# S-formylglutathione hydrolase (frmC), Pseudomonas putida [Q88MF4]

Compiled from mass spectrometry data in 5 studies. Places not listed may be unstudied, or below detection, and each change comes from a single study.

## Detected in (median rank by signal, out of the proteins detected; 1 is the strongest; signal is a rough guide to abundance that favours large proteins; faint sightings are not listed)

  cultured cells — no. 1200 of 2400 (4 studies, 890 to 1500)

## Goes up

  Pseudomonas putida KT2440 strain HGL0496 cultured in M9 glucose medium | isoprenol vs no isoprenol | 3.8x (n=3)
  Pseudomonas putida KT2440 strain HGL0500 cultured in M9 glucose medium | isoprenol vs no isoprenol | 3.7x (n=3)
  rhamnolipid-producing Pseudomonas putida JAG1 (KT2440 derivative) cells grown in M9 mineral medium | acetate vs glucose as sole carbon source | 1.8x (n=5)

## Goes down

  engineered Pseudomonas putida KT2440 strain grown in M9 minimal medium | L-malate added to D-alanine vs D-alanine alone | quantified only in alanine (n=3)